High-fat diet versus chow in the liver of Ldlr-deficient mice at 3 months

In Ldlr-deficient mice a high-fat diet raises plasma lipids and loads the liver with fat. Livers from individual mice were compared after 3 months on a high-fat diet or regular chow, using label-free mass spectrometry of whole tissue.

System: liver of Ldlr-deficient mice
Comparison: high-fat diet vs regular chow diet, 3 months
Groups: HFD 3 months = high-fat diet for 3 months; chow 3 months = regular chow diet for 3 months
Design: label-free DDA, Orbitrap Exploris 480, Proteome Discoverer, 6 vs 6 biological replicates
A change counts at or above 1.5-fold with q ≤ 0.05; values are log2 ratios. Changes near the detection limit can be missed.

Of 2100 proteins tested, 52 were higher and 49 lower in “HFD 3 months” than in “chow 3 months”.

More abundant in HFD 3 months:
Galectin-3 (Lgals3): +2.8, 6/6 agree; Macrophage-capping protein (Capg): +2.7, 6/6 agree; UDP-N-acetylhexosamine pyrophosphorylase-like protein 1 (Uap1l1): +2.4, 6/6 agree; Acyl-CoA desaturase 1 (Scd1): +2.2, 6/6 agree; Cysteine-rich protein 2 (Crip2): +2.2, 6/6 agree; Synaptosomal-associated protein 29 (Snap29): +2.1, 5/6 agree; Thymosin beta-10 (Tmsb10): +2.1, 6/6 agree; SH3 domain-binding glutamic acid-rich-like protein 3 (Sh3bgrl3): +2.0, 6/6 agree; Proteasome subunit beta type-10 (Psmb10): +1.9, 6/6 agree; DAZ-associated protein 1 (Dazap1): +1.8, 6/6 agree; BTB/POZ domain-containing protein KCTD12 (Kctd12): +1.7, 6/6 agree; Very long chain fatty acid elongase 5 (Elovl5): +1.6, 5/5 agree; Annexin A1 (Anxa1): +1.6, 6/6 agree; Ras GTPase-activating-like protein IQGAP1 (Iqgap1): +1.6, 6/6 agree; V-type proton ATPase subunit D (Atp6v1d): +1.6, 6/6 agree; V-type proton ATPase subunit E 1 (Atp6v1e1): +1.5, 6/6 agree; Aldo-keto reductase family 1 member B1 (Akr1b1): +1.5, 6/6 agree; Coronin-1A (Coro1a): +1.5, 6/6 agree; Thymosin beta-4 (Tmsb4x): +1.4, 6/6 agree; Pyruvate kinase PKM (Pkm): +1.4, 6/6 agree; V-type proton ATPase subunit G 1 (Atp6v1g1): +1.3, 6/6 agree; Collagen alpha-1(XIV) chain (Col14a1): +1.3, 6/6 agree; Transgelin-2 (Tagln2): +1.3, 6/6 agree; Synaptic vesicle membrane protein VAT-1 homolog (Vat1): +1.2, 6/6 agree; Histone H1.5 (H1-5): +1.2, 6/6 agree.
Annexin A2 (Anxa2): +1.2, 6/6 agree; E3 ubiquitin-protein ligase RNF181 (Rnf181): +1.2, 6/6 agree; Filamin-A (Flna): +1.1, 6/6 agree; 14-3-3 protein eta (Ywhah): +1.1, 6/6 agree; Tropomyosin alpha-4 chain (Tpm4): +1.1, 6/6 agree; Mitochondrial import inner membrane translocase subunit Tim8 B (Timm8b): +1.0, 6/6 agree; Macrophage mannose receptor 1 (Mrc1): +1.0, 6/6 agree; Apolipoprotein E (Apoe): +1.0, 6/6 agree; Tubulin beta-2A chain (Tubb2a): +1.0, 6/6 agree; Fatty acid synthase (Fasn): +1.0, 6/6 agree; Rho GDP-dissociation inhibitor 2 (Arhgdib): +1.0, 6/6 agree; Annexin A3 (Anxa3): +1.0, 6/6 agree; H-2 class I histocompatibility antigen, K-B alpha chain (H2-K1): +0.9, 6/6 agree; Histamine N-methyltransferase (Hnmt): +0.9, 5/6 agree; H-2 class I histocompatibility antigen, D-B alpha chain (H2-D1): +0.9, 6/6 agree; Tapasin (Tapbp): +0.9, 6/6 agree; von Willebrand factor A domain-containing protein 5A (Vwa5a): +0.9, 6/6 agree; Glycerol kinase (Gk): +0.9, 6/6 agree; Pyruvate kinase (Pklr): +0.9, 6/6 agree; Hydroxylysine kinase (Hykk): +0.9, 6/6 agree; NADH dehydrogenase [ubiquinone] 1 alpha subcomplex subunit 7 (Ndufa7): +0.8, 6/6 agree; Vinculin (Vcl): +0.8, 6/6 agree; Thioredoxin (Txn): +0.8, 6/6 agree; Cytosolic non-specific dipeptidase (Cndp2): +0.7, 6/6 agree; Probable ATP-dependent RNA helicase DDX5 (Ddx5): +0.7, 6/6 agree.
Tubulin beta-5 chain (Tubb5): +0.6, 6/6 agree; Glucokinase regulatory protein (Gckr): +0.6, 6/6 agree.

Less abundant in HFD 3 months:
Major urinary protein 3 (Mup3): -2.9, 5/5 agree; Isopentenyl-diphosphate Delta-isomerase 1 (Idi1): -2.8, 4/4 agree; Hydroxymethylglutaryl-CoA synthase, cytoplasmic (Hmgcs1): -2.7, 6/6 agree; Lanosterol 14-alpha demethylase (Cyp51a1): -2.6, 5/6 agree; Transcription and mRNA export factor ENY2 (Eny2): -2.4, 6/6 agree; Retinoid-inducible serine carboxypeptidase (Scpep1): -2.4, 6/6 agree; Mevalonate kinase (Mvk): -2.1, 6/6 agree; Armet protein (Manf): -1.8, 6/6 agree; Sterol-4-alpha-carboxylate 3-dehydrogenase, decarboxylating (Nsdhl): -1.8, 6/6 agree.
Transport and Golgi organization protein 1 homolog (Mia3): -1.7, 6/6 agree; Peroxisomal coenzyme A diphosphatase NUDT7 (Nudt7): -1.7, 6/6 agree; Pirin (Pir): -1.6, 5/5 agree; Band 4.1-like protein 5 (Epb41l5): -1.6, 6/6 agree; Solute carrier family 22, member 30 (Slc22a30): -1.6, 6/6 agree; Cytochrome P450 3A11 (Cyp3a11): -1.6, 6/6 agree; Beta-mannosidase (Manba): -1.5, 6/6 agree; Farnesyl pyrophosphate synthase (Fdps): -1.3, 6/6 agree; Cytochrome P450 2C37 (Cyp2c37): -1.3, 6/6 agree.
Lysosomal alpha-glucosidase (Gaa): -1.2, 6/6 agree; Glycine N-acyltransferase (Glyat): -1.2, 6/6 agree; Pyrethroid hydrolase Ces2a (Ces2a): -1.1, 6/6 agree; Persulfide dioxygenase ETHE1, mitochondrial (Ethe1): -1.1, 6/6 agree; Cytochrome P450 2C29 (Cyp2c29): -1.1, 6/6 agree; Cytochrome P450 4A12A (Cyp4a12a): -1.1, 6/6 agree; Glutathione S-transferase P 1 (Gstp1): -1.1, 6/6 agree; Superoxide dismutase [Cu-Zn] (Sod1): -1.0, 6/6 agree; Glutaminase liver isoform, mitochondrial (Gls2): -1.0, 6/6 agree.
Epidermal growth factor receptor (Egfr): -1.0, 6/6 agree; Cytochrome P450 2C54 (Cyp2c54): -0.9, 6/6 agree; Membrane progesterone receptor epsilon (Paqr9): -0.9, 6/6 agree; Protein CREG1 (Creg1): -0.9, 6/6 agree; Cysteine sulfinic acid decarboxylase (Csad): -0.9, 6/6 agree; UDP-glucuronosyltransferase (Ugt2b35): -0.9, 6/6 agree; Cytochrome P450 2C50 (Cyp2c50): -0.8, 6/6 agree; Short/branched chain specific acyl-CoA dehydrogenase, mitochondrial (Acadsb): -0.8, 6/6 agree; Methylmalonyl-CoA mutase, mitochondrial (Mmut): -0.8, 6/6 agree.
N-acetyltransferase family 8 member 2 (Nat8f2): -0.8, 6/6 agree; Haloacid dehalogenase-like hydrolase domain-containing protein 3 (Hdhd3): -0.8, 6/6 agree; UDP-glucuronosyltransferase (Ugt2b1): -0.8, 6/6 agree; UDP-glucuronosyltransferase (Ugt2b5): -0.7, 6/6 agree; NAD kinase 2, mitochondrial (Nadk2): -0.7, 6/6 agree; Aldehyde oxidase 3 (Aox3): -0.7, 6/6 agree; All-trans-retinol 13,14-reductase (Retsat): -0.7, 6/6 agree; Acylcarnitine hydrolase (Ces2c): -0.7, 6/6 agree; Kynurenine--oxoglutarate transaminase 1 (Kyat1): -0.7, 6/6 agree.
Eukaryotic translation initiation factor 5A (Eif5a): -0.7, 6/6 agree; Protein SET (Set): -0.6, 6/6 agree; Sterol 26-hydroxylase, mitochondrial (Cyp27a1): -0.6, 6/6 agree; Aldo-keto reductase family 1 member C13 (Akr1c13): -0.6, 6/6 agree.

Enzymes of the cholesterol-synthesis pathway, including HMG-CoA synthase 1, isopentenyl-diphosphate isomerase, mevalonate kinase, farnesyl pyrophosphate synthase and lanosterol demethylase, are lower on the high-fat diet, while the lipogenic enzymes Scd1, Elovl5 and fatty acid synthase are higher. Rises in galectin-3, macrophage-capping protein and coronin-1A suggest macrophage accumulation. Several cytochrome P450s fall.